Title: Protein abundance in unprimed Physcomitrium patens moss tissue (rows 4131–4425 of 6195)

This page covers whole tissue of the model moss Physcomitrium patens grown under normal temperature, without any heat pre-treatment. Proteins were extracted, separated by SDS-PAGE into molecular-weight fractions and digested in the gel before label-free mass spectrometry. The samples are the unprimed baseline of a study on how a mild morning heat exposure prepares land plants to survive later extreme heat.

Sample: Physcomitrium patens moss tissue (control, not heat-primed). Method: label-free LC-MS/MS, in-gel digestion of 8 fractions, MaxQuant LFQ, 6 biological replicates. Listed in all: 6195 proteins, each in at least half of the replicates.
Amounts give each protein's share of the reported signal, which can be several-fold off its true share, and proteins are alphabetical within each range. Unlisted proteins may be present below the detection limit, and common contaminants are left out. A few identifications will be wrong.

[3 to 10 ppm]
Gene name	Protein id	Description	Organism
ACL2	A9TI27	ACL2 AtACS-like ACC synthase	Physcomitrella patens
CHR1512	A9RX41	SNF2 family DNA-dependent ATPase	Physcomitrella patens
Cry3	A9U403	Photolyase-like protein	Physcomitrium patens
cslD4	A9SS22	Cellulose synthase-like D4, glycosyltransferase family 2 protein	Physcomitrium patens
Ddl	Q3LHI3	D-alanine-D-alanine ligase	Physcomitrium patens
HDA1503	A9S7B9	Class III RPD3 type histone deacetylase protein	Physcomitrella patens
hxk6	A9S9F8	Phosphotransferase	Physcomitrium patens
MurD	Q3LHF6	UDP-N-acetylmuramoylalanine-D-glutamate ligase	Physcomitrium patens
nad5	Q1XGB7	NADH-ubiquinone oxidoreductase chain 5	Physcomitrium patens
ndhF	Q6YXQ6	NAD(P)H-quinone oxidoreductase subunit 5, chloroplastic	Physcomitrium patens
PAFC1501	A9RSJ1	Paf1 complex protein	Physcomitrella patens
PHYPADRAFT_105931	A9S7R2	Uncharacterized protein	Physcomitrium patens
PHYPADRAFT_106279	A9SDP4	Derlin	Physcomitrium patens
PHYPADRAFT_106908	A9SRU4	Aldonolactonase	Physcomitrium patens
PHYPADRAFT_107568	A9T6F0	Uncharacterized protein	Physcomitrella patens
PHYPADRAFT_107949	A9TDX8	AP-1 complex subunit gamma	Physcomitrium patens
PHYPADRAFT_107996	A9TEM6	Predicted protein	Physcomitrella patens
PHYPADRAFT_108319	A9TK71	F-actin-capping protein subunit beta	Physcomitrium patens
PHYPADRAFT_108647	A9TRS4	MHD domain-containing protein	Physcomitrium patens
PHYPADRAFT_110250	A9T773	CRAL-TRIO domain-containing protein	Physcomitrium patens
PHYPADRAFT_111718	A9RCQ0	Predicted protein	Physcomitrella patens
PHYPADRAFT_112512	A9REL3	Predicted protein	Physcomitrella patens
PHYPADRAFT_113141	A9RFF7	Predicted protein	Physcomitrella patens
PHYPADRAFT_113231	A9RFK0	Predicted protein	Physcomitrella patens
PHYPADRAFT_113286	A9RFA0	Predicted protein	Physcomitrella patens
PHYPADRAFT_113536	A9RG33	Uncharacterized protein	Physcomitrella patens
PHYPADRAFT_114467	A9RHT8	Predicted protein	Physcomitrella patens
PHYPADRAFT_115350	A9RK15	Glycerol-3-phosphate dehydrogenase	Physcomitrella patens
PHYPADRAFT_115456	A9RJQ3	Predicted protein	Physcomitrella patens
PHYPADRAFT_115838	A9RKM8	Predicted protein	Physcomitrella patens
PHYPADRAFT_118031	A9RQJ1	Kinesin-like protein	Physcomitrella patens
PHYPADRAFT_118436	A9RRN7	Predicted protein	Physcomitrella patens
PHYPADRAFT_11872	A9T780	Predicted protein	Physcomitrella patens
PHYPADRAFT_11953	A9SUD6	Predicted protein	Physcomitrella patens
PHYPADRAFT_119604	A9RUE8	Predicted protein	Physcomitrella patens
PHYPADRAFT_119961	A9RVM7	Predicted protein	Physcomitrella patens
PHYPADRAFT_120740	A9RXG1	Predicted protein	Physcomitrella patens
PHYPADRAFT_121251	A9RYD4	Predicted protein	Physcomitrella patens
PHYPADRAFT_122873	A9S1Y3	Predicted protein	Physcomitrella patens
PHYPADRAFT_122967	A9S285	Predicted protein	Physcomitrella patens
PHYPADRAFT_123753	A9S450	Predicted protein	Physcomitrella patens
PHYPADRAFT_123916	A9S4N8	Protein DETOXIFICATION	Physcomitrella patens
PHYPADRAFT_124455	A9S5G0	Predicted protein	Physcomitrella patens
PHYPADRAFT_124693	A9S664	Predicted protein	Physcomitrella patens
PHYPADRAFT_125896	A9S8G0	Peroxidase	Physcomitrella patens
PHYPADRAFT_126178	A9S9L1	Predicted protein	Physcomitrella patens
PHYPADRAFT_127230	A9SBZ1	Predicted protein	Physcomitrella patens
PHYPADRAFT_128157	A9SDJ1	Glutamine-dependent NAD(+) synthetase	Physcomitrium patens
PHYPADRAFT_128512	A9SEM5	Predicted protein	Physcomitrella patens
PHYPADRAFT_129803	A9SGZ3	Predicted protein	Physcomitrella patens
PHYPADRAFT_129993	A9SH91	Predicted protein	Physcomitrella patens
PHYPADRAFT_130035	A9SHT8	Predicted protein	Physcomitrella patens
PHYPADRAFT_131389	A9SKK9	Predicted protein	Physcomitrella patens
PHYPADRAFT_131577	A9SKS1	Predicted protein	Physcomitrella patens
PHYPADRAFT_132074	A9SM69	Predicted protein	Physcomitrella patens
PHYPADRAFT_132150	A9SM89	Predicted protein	Physcomitrella patens
PHYPADRAFT_132301	A9SMN7	Pectinesterase	Physcomitrella patens
PHYPADRAFT_132997	A9SP50	Predicted protein	Physcomitrella patens
PHYPADRAFT_134096	A9SRJ5	Exportin-T	Physcomitrium patens
PHYPADRAFT_134463	A9SSA6	rRNA adenine N(6)-methyltransferase	Physcomitrella patens
PHYPADRAFT_134528	A9SSC9	Protein-S-isoprenylcysteine O-methyltransferase	Physcomitrella patens
PHYPADRAFT_134967	A9ST51	Predicted protein	Physcomitrella patens
PHYPADRAFT_135179	A9STP2	Predicted protein	Physcomitrella patens
PHYPADRAFT_135745	A9SUX8	Predicted protein	Physcomitrella patens
PHYPADRAFT_136279	A9SW45	Predicted protein	Physcomitrella patens
PHYPADRAFT_136505	A9SWY0	Predicted protein	Physcomitrella patens
PHYPADRAFT_137671	A9SZ08	Predicted protein	Physcomitrella patens
PHYPADRAFT_137721	A9SYY0	Predicted protein	Physcomitrella patens
PHYPADRAFT_137777	A9SZ77	Predicted protein	Physcomitrella patens
PHYPADRAFT_138684	A9T136	Predicted protein	Physcomitrella patens
PHYPADRAFT_140337	A9T4W4	Predicted protein	Physcomitrella patens
PHYPADRAFT_140444	A9T575	Predicted protein	Physcomitrella patens
PHYPADRAFT_141103	A9T6M9	Predicted protein	Physcomitrella patens
PHYPADRAFT_141487	A9T7L7	Predicted protein	Physcomitrella patens
PHYPADRAFT_141525	A9T7N0	Predicted protein	Physcomitrella patens
PHYPADRAFT_142323	A9T9U4	Predicted protein	Physcomitrella patens
PHYPADRAFT_142571	A9TAK8	Predicted protein	Physcomitrella patens
PHYPADRAFT_142900	A9TAZ8	Predicted protein	Physcomitrella patens
PHYPADRAFT_143044	A9TBA9	Predicted protein	Physcomitrella patens
PHYPADRAFT_143719	A9TD16	Predicted protein	Physcomitrella patens
PHYPADRAFT_144015	A9TDP8	DNA helicase	Physcomitrella patens
PHYPADRAFT_144310	A9TEC2	Predicted protein	Physcomitrella patens
PHYPADRAFT_144316	A9TEC8	Predicted protein	Physcomitrella patens
PHYPADRAFT_144605	A9TF40	Predicted protein	Physcomitrella patens
PHYPADRAFT_145534	A9TH66	Predicted protein	Physcomitrella patens
PHYPADRAFT_145635	A9THC4	Predicted protein	Physcomitrella patens
PHYPADRAFT_146294	A9TIZ2	Cell division cycle protein 123	Physcomitrium patens
PHYPADRAFT_146441	A9TJB8	Predicted protein	Physcomitrella patens
PHYPADRAFT_146906	A9TKE1	Predicted protein	Physcomitrella patens
PHYPADRAFT_149714	A9TS86	Disease resistance R13L4/SHOC-2-like LRR domain-containing protein	Physcomitrium patens
PHYPADRAFT_150177	A9TT30	Predicted protein	Physcomitrella patens
PHYPADRAFT_150378	A9TTK7	Predicted protein	Physcomitrella patens
PHYPADRAFT_151199	A9TV45	Predicted protein	Physcomitrella patens
PHYPADRAFT_151628	A9TW06	Predicted protein	Physcomitrella patens
PHYPADRAFT_158251	A9U7N2	Predicted protein	Physcomitrella patens
PHYPADRAFT_158977	A9RGP3	Predicted protein	Physcomitrella patens
PHYPADRAFT_159281	A9RIJ2	Mannosyl-oligosaccharide glucosidase	Physcomitrium patens
PHYPADRAFT_159529	A9RJW7	Predicted protein	Physcomitrella patens
PHYPADRAFT_159626	A9RKD4	Predicted protein	Physcomitrella patens
PHYPADRAFT_159965	A9RME8	Chalcone isomerase domain-containing protein	Physcomitrium patens
PHYPADRAFT_160057	A9RN06	Predicted protein	Physcomitrella patens
PHYPADRAFT_160321	A9RPZ4	Predicted protein	Physcomitrella patens
PHYPADRAFT_160558	A9RRG4	Squalene synthase	Physcomitrium patens
PHYPADRAFT_160585	A9RR95	Predicted protein	Physcomitrella patens
PHYPADRAFT_160735	A9RSD6	Predicted protein	Physcomitrella patens
PHYPADRAFT_161069	A9RUK5	Predicted protein	Physcomitrella patens
PHYPADRAFT_161089	A9RUR6	Predicted protein	Physcomitrella patens
PHYPADRAFT_161562	A9RXC9	Predicted protein	Physcomitrella patens
PHYPADRAFT_161573	A9RXF4	Predicted protein	Physcomitrella patens
PHYPADRAFT_163014	A9S5Z1	Predicted protein	Physcomitrella patens
PHYPADRAFT_163016	A9S5Z5	Predicted protein	Physcomitrella patens
PHYPADRAFT_163017	A9S601	Predicted protein	Physcomitrella patens
PHYPADRAFT_163141	A9S6Q4	Predicted protein	Physcomitrella patens
PHYPADRAFT_163317	A9S7P3	Uncharacterized protein	Physcomitrium patens
PHYPADRAFT_163332	A9S7R5	Hikeshi-like domain-containing protein	Physcomitrium patens
PHYPADRAFT_164263	A9SD48	Predicted protein	Physcomitrella patens
PHYPADRAFT_164863	A9SHB9	Predicted protein	Physcomitrella patens
PHYPADRAFT_165178	A9SJ00	Uncharacterized protein	Physcomitrium patens
PHYPADRAFT_166141	A9SQ91	Predicted protein	Physcomitrella patens
PHYPADRAFT_166605	A9SUD7	Predicted protein	Physcomitrella patens
PHYPADRAFT_166677	A9SUU6	Ribosomal protein L19	Physcomitrium patens
PHYPADRAFT_167123	A9SY97	Post-GPI attachment to proteins factor 3	Physcomitrium patens
PHYPADRAFT_167157	A9SYP8	Predicted protein	Physcomitrella patens
PHYPADRAFT_167287	A9SZH0	Predicted protein	Physcomitrella patens
PHYPADRAFT_167290	A9SZH6	Predicted protein	Physcomitrella patens
PHYPADRAFT_167404	A9T053	Arginine decarboxylase	Physcomitrella patens
PHYPADRAFT_167456	A9T0H0	Predicted protein	Physcomitrella patens
PHYPADRAFT_167765	A9T2V8	F-box domain-containing protein	Physcomitrium patens
PHYPADRAFT_167867	A9T3I4	Predicted protein	Physcomitrella patens
PHYPADRAFT_168295	A9T678	Predicted protein	Physcomitrella patens
PHYPADRAFT_168324	A9T6D3	DNA helicase	Physcomitrella patens
PHYPADRAFT_168455	A9T771	CID domain-containing protein	Physcomitrium patens
PHYPADRAFT_168536	A9T7R5	Fe2OG dioxygenase domain-containing protein	Physcomitrium patens
PHYPADRAFT_168587	A9T877	Predicted protein	Physcomitrella patens
PHYPADRAFT_169101	A9TBA8	Ribosome biogenesis regulatory protein	Physcomitrium patens
PHYPADRAFT_169160	A9TBK2	Predicted protein	Physcomitrella patens
PHYPADRAFT_169504	A9TDY7	Peptidase M6-like domain-containing protein	Physcomitrium patens
PHYPADRAFT_169594	A9TED8	Predicted protein	Physcomitrella patens
PHYPADRAFT_169705	A9TF20	Serine-threonine kinase receptor-associated protein	Physcomitrium patens
PHYPADRAFT_169930	A9TGD3	Predicted protein	Physcomitrella patens
PHYPADRAFT_170225	A9TI81	Predicted protein	Physcomitrella patens
PHYPADRAFT_170814	A9TM47	Hexosyltransferase	Physcomitrium patens
PHYPADRAFT_170987	A9TN64	DNA-directed RNA polymerase II subunit RPB7	Physcomitrium patens
PHYPADRAFT_171081	A9TNN3	Predicted protein	Physcomitrella patens
PHYPADRAFT_17142	A9SG16	Predicted protein	Physcomitrella patens
PHYPADRAFT_172493	A9TX66	Predicted protein	Physcomitrella patens
PHYPADRAFT_172590	A9TXU7	Predicted protein	Physcomitrella patens
PHYPADRAFT_173108	A9U142	Proline-rich family protein	Physcomitrium patens
PHYPADRAFT_173445	A9U393	Predicted protein	Physcomitrella patens
PHYPADRAFT_177711	A9RSF7	Predicted protein	Physcomitrella patens
PHYPADRAFT_17774	A9T0J6	Predicted protein	Physcomitrella patens
PHYPADRAFT_178472	A9RVD4	60S ribosomal protein L31	Physcomitrium patens
PHYPADRAFT_179885	A9RZY8	Predicted protein	Physcomitrella patens
PHYPADRAFT_179921	A9S021	Predicted protein	Physcomitrella patens
PHYPADRAFT_180224	A9S1I5	Predicted protein	Physcomitrella patens
PHYPADRAFT_180259	A9S1L4	Prohibitin	Physcomitrium patens
PHYPADRAFT_18091	A9SE21	Predicted protein	Physcomitrella patens
PHYPADRAFT_181478	A9S5I1	Predicted protein	Physcomitrella patens
PHYPADRAFT_181734	A9S6K3	Phenylalanine ammonia-lyase	Physcomitrella patens
PHYPADRAFT_182359	A9S8J4	SKI-interacting protein SKIP SNW domain-containing protein	Physcomitrium patens
PHYPADRAFT_182412	A9S8T3	Predicted protein	Physcomitrella patens
PHYPADRAFT_183447	A9SCJ4	Uncharacterized protein	Physcomitrium patens
PHYPADRAFT_183778	A9SDK1	Protein DETOXIFICATION	Physcomitrium patens
PHYPADRAFT_183824	A9SDN3	Coclaurine N-methyltransferase	Physcomitrium patens
PHYPADRAFT_184104	A9SEJ5	Alkaline phytoceramidase	Physcomitrium patens
PHYPADRAFT_185242	A9SIC1	Predicted protein	Physcomitrella patens
PHYPADRAFT_185655	A9SJG6	CCCH-type zinc finger protein	Physcomitrium patens
PHYPADRAFT_187356	A9SKS4	60S ribosomal protein L39	Physcomitrium patens
PHYPADRAFT_188237	A9STB1	Predicted protein	Physcomitrella patens
PHYPADRAFT_188318	A9STM8	Predicted protein	Physcomitrella patens
PHYPADRAFT_188818	A9SVG1	Pyruvate kinase	Physcomitrium patens
PHYPADRAFT_188912	A9SVV0	Predicted protein	Physcomitrella patens
PHYPADRAFT_18967	A9SF35	Predicted protein	Physcomitrella patens
PHYPADRAFT_189758	A9SYE3	DUF2062 domain-containing protein	Physcomitrium patens
PHYPADRAFT_190072	A9SZ73	Ketoreductase domain-containing protein	Physcomitrium patens
PHYPADRAFT_190367	A9T092	Predicted protein	Physcomitrella patens
PHYPADRAFT_190808	A9U0J5	ribose-phosphate diphosphokinase	Physcomitrium patens
PHYPADRAFT_191632	A9T4V9	Importin subunit alpha	Physcomitrium patens
PHYPADRAFT_192071	A9T6E9	Uncharacterized protein	Physcomitrella patens
PHYPADRAFT_192150	A9T6P7	Peptide methionine sulfoxide reductase A5	Physcomitrium patens
PHYPADRAFT_193110	A9TAG5	PH domain-containing protein	Physcomitrium patens
PHYPADRAFT_194222	A9TEC4	Predicted protein	Physcomitrella patens
PHYPADRAFT_194238	A9TEE8	sarcosine oxidasee (formaldehyde-forming)	Physcomitrium patens
PHYPADRAFT_194479	A9TF41	Peptidyl-prolyl cis-trans isomerase	Physcomitrium patens
PHYPADRAFT_196483	A9TMR9	Predicted protein	Physcomitrella patens
PHYPADRAFT_196622	A9TN61	Predicted protein	Physcomitrella patens
PHYPADRAFT_196803	A9TNT0	Predicted protein	Physcomitrella patens
PHYPADRAFT_197515	A9TRH7	Predicted protein	Physcomitrella patens
PHYPADRAFT_198662	A9TVG7	Predicted protein	Physcomitrella patens
PHYPADRAFT_199427	A9TYA6	3-hydroxyisobutyryl-CoA hydrolase	Physcomitrium patens
PHYPADRAFT_199432	A9TYA8	Threonine dehydratase	Physcomitrium patens
PHYPADRAFT_202293	A9RGW5	V-type proton ATPase catalytic subunit A	Physcomitrium patens
PHYPADRAFT_203607	A9RLD2	Endoplasmic reticulum vesicle transporter C-terminal domain-containing protein	Physcomitrium patens
PHYPADRAFT_204233	A9RNI9	MSP domain-containing protein	Physcomitrium patens
PHYPADRAFT_204566	A9RQ29	protein-serine/threonine phosphatase	Physcomitrium patens
PHYPADRAFT_204775	A9RQJ9	Predicted protein	Physcomitrella patens
PHYPADRAFT_206578	A9RXH7	THIF-type NAD/FAD binding fold domain-containing protein	Physcomitrium patens
PHYPADRAFT_206801	A9RY54	Xyloglucan 6-xylosyltransferase	Physcomitrium patens
PHYPADRAFT_206826	A9RY74	Uncharacterized protein	Physcomitrium patens
PHYPADRAFT_206869	A9RYA1	Elongator complex protein 1	Physcomitrium patens
PHYPADRAFT_207347	A9RZZ6	AD domain-containing protein	Physcomitrium patens
PHYPADRAFT_207904	A9S250	Predicted protein	Physcomitrella patens
PHYPADRAFT_20795	A9RUT7	Predicted protein	Physcomitrella patens
PHYPADRAFT_208472	A9S411	Sm protein F	Physcomitrium patens
PHYPADRAFT_208734	A9S4V3	Signal peptidase I	Physcomitrella patens
PHYPADRAFT_20916	A9S096	Predicted protein	Physcomitrella patens
PHYPADRAFT_210551	A9SBM8	J domain-containing protein	Physcomitrium patens
PHYPADRAFT_210671	A9SC44	Cystinosin homolog	Physcomitrium patens
PHYPADRAFT_212087	A9SGH2	Predicted protein	Physcomitrella patens
PHYPADRAFT_212380	A9SHG3	Peptidase C1A papain C-terminal domain-containing protein	Physcomitrium patens
PHYPADRAFT_214679	A9SQF1	60S ribosome subunit biogenesis protein NIP7 homolog	Physcomitrium patens
PHYPADRAFT_215083	A9SRY1	Eukaryotic translation initiation factor 3 subunit A	Physcomitrella patens
PHYPADRAFT_215231	A9SSH0	Predicted protein	Physcomitrella patens
PHYPADRAFT_215308	A9SSQ2	Uncharacterized protein	Physcomitrium patens
PHYPADRAFT_215795	A9SUA5	Predicted protein	Physcomitrella patens
PHYPADRAFT_216317	A9SW38	Uncharacterized protein	Physcomitrium patens
PHYPADRAFT_21655	A9TBJ4	Predicted protein	Physcomitrella patens
PHYPADRAFT_217679	A9T0B2	Predicted protein	Physcomitrella patens
PHYPADRAFT_21816	A9RFT9	Uncharacterized protein	Physcomitrella patens
PHYPADRAFT_219780	A9T807	Predicted protein	Physcomitrella patens
PHYPADRAFT_220376	A9TAI5	GrpE protein homolog	Physcomitrella patens
PHYPADRAFT_221558	A9TEN1	RNA helicase	Physcomitrium patens
PHYPADRAFT_221787	A9TFB3	Annexin	Physcomitrium patens
PHYPADRAFT_223480	A9TLR3	Predicted protein	Physcomitrella patens
PHYPADRAFT_226386	A9TXD9	UBA domain-containing protein	Physcomitrium patens
PHYPADRAFT_227387	A9U164	Predicted protein	Physcomitrella patens
PHYPADRAFT_228135	A9U450	Phenylalanine ammonia-lyase	Physcomitrium patens
PHYPADRAFT_228191	A9U4D0	AP-2 complex subunit alpha	Physcomitrium patens
PHYPADRAFT_229881	A9SK17	Predicted protein	Physcomitrella patens
PHYPADRAFT_230829	A9SSC1	Predicted protein	Physcomitrella patens
PHYPADRAFT_23278	A9RKZ5	Predicted protein	Physcomitrella patens
PHYPADRAFT_232960	A9SH09	Pre-mRNA-splicing factor SPF27	Physcomitrium patens
PHYPADRAFT_233724	A9SNU3	Predicted protein	Physcomitrella patens
PHYPADRAFT_233758	A9SNZ5	Predicted protein	Physcomitrella patens
PHYPADRAFT_233882	A9SRQ6	Predicted protein	Physcomitrella patens
PHYPADRAFT_234144	A9SV01	Predicted protein	Physcomitrella patens
PHYPADRAFT_234339	A9SWT0	Predicted protein	Physcomitrella patens
PHYPADRAFT_234568	A9SZ60	TRASH domain-containing protein	Physcomitrium patens
PHYPADRAFT_23983	A9RY88	Predicted protein	Physcomitrella patens
PHYPADRAFT_24333	A9S3I4	Predicted protein	Physcomitrella patens
PHYPADRAFT_28973	A9U3G7	Acyl carrier protein	Physcomitrella patens
PHYPADRAFT_30029	A9TXQ9	Predicted protein	Physcomitrella patens
PHYPADRAFT_31350	A9S4D1	Predicted protein	Physcomitrella patens
PHYPADRAFT_31780	A9TX53	Predicted protein	Physcomitrella patens
PHYPADRAFT_32711	A9TQJ2	Predicted protein	Physcomitrella patens
PHYPADRAFT_35028	A9RQ13	Predicted protein	Physcomitrella patens
PHYPADRAFT_43801	A9SWP5	Predicted protein	Physcomitrella patens
PHYPADRAFT_44080	A9S5G6	Predicted protein	Physcomitrella patens
PHYPADRAFT_45515	A9RTA1	Predicted protein	Physcomitrella patens
PHYPADRAFT_45692	A9SP46	Predicted protein	Physcomitrella patens
PHYPADRAFT_47294	A9RPB5	Predicted protein	Physcomitrella patens
PHYPADRAFT_48659	A9S6T5	Predicted protein	Physcomitrella patens
PHYPADRAFT_5081	A9TX33	Predicted protein	Physcomitrella patens
PHYPADRAFT_58253	A9SNA0	Uncharacterized protein	Physcomitrella patens
PHYPADRAFT_58713	A9SUV9	Predicted protein	Physcomitrella patens
PHYPADRAFT_59205	A9T1S8	Predicted protein	Physcomitrella patens
PHYPADRAFT_59568	A9T748	Glycylpeptide N-tetradecanoyltransferase	Physcomitrella patens
PHYPADRAFT_62822	A9SIX0	Ribosomal protein L19	Physcomitrium patens
PHYPADRAFT_62870	A9SLW4	Glucosidase 2 subunit beta	Physcomitrium patens
PHYPADRAFT_63834	A9RBB3	Uncharacterized protein	Physcomitrella patens
PHYPADRAFT_64771	A9RDU4	Predicted protein	Physcomitrella patens
PHYPADRAFT_65286	A9RF25	Predicted protein	Physcomitrella patens
PHYPADRAFT_65581	A9RFV8	Uncharacterized protein	Physcomitrium patens
PHYPADRAFT_65687	A9RG60	Uncharacterized protein	Physcomitrella patens
PHYPADRAFT_70467	A9RTT7	Uncharacterized protein	Physcomitrella patens
PHYPADRAFT_70713	A9RUG6	Uncharacterized protein	Physcomitrium patens
PHYPADRAFT_7227	A9TJ19	Predicted protein	Physcomitrella patens
PHYPADRAFT_72620	A9RZK7	Predicted protein	Physcomitrella patens
PHYPADRAFT_72790	A9S018	SHSP domain-containing protein	Physcomitrium patens
PHYPADRAFT_75619	A9S7K1	Predicted protein	Physcomitrella patens
PHYPADRAFT_75666	A9S7P5	Proteasome subunit beta type	Physcomitrium patens
PHYPADRAFT_77717	A9SD08	Predicted protein	Physcomitrella patens
PHYPADRAFT_83534	A9SST8	Predicted protein	Physcomitrella patens
PHYPADRAFT_86077	A9SZF6	Vacuolar protein sorting-associated protein	Physcomitrium patens
PHYPADRAFT_87424	A9T317	Predicted protein	Physcomitrella patens
PHYPADRAFT_89514	A9T8L2	Predicted protein	Physcomitrella patens
PHYPADRAFT_90481	A9TB74	Predicted protein	Physcomitrella patens
PHYPADRAFT_90989	A9TCJ5	Predicted protein	Physcomitrella patens
PHYPADRAFT_91725	A9TEI8	Predicted protein	Physcomitrella patens
PHYPADRAFT_92962	A9THV5	Predicted protein	Physcomitrella patens
PHYPADRAFT_92981	A9THX4	Predicted protein	Physcomitrella patens
PHYPADRAFT_93525	A9TJD9	Predicted protein	Physcomitrella patens
PHYPADRAFT_94453	A9TLW1	Predicted protein	Physcomitrella patens
PHYPADRAFT_94938	A9TN67	Uncharacterized protein	Physcomitrium patens
PHYPADRAFT_95134	A9TNP7	Predicted protein	Physcomitrella patens
PHYPADRAFT_99334	A9TZI2	Spherulation-specific family 4	Physcomitrium patens
ppabcb7	A9RAU2	ATP-binding cassette transporter, subfamily B, member 7, group TAP protein PpABCB7	Physcomitrella patens
ppabcc12	A9U4V1	ATP-binding cassette transporter, subfamily C, member 12, group MRP protein PpABCC12	Physcomitrium patens
ppabcd2	A9SSI7	ATP-binding cassette transporter, subfamily D, member 2, group PMP protein PpABCD2	Physcomitrella patens
RabA51	A9T2W4	Rab11/RabA-family small GTPase	Physcomitrium patens
RabF2A1	A9STK1	Rab5/RabF-family small GTPase	Physcomitrium patens
RabH11	A9RJ78	Rab6/RabH-family small GTPase	Physcomitrium patens
SNAP30	A9TIB5	Qb+Qc-SNARE, SNAP33-family	Physcomitrium patens
SYP12A3	A9SNS7	Qa-SNARE, Sso1/Syntaxin1-type, SYP12A-group	Physcomitrium patens
TCHQD1	A9SZU4	TCHQD class glutathione S-transferase	Physcomitrium patens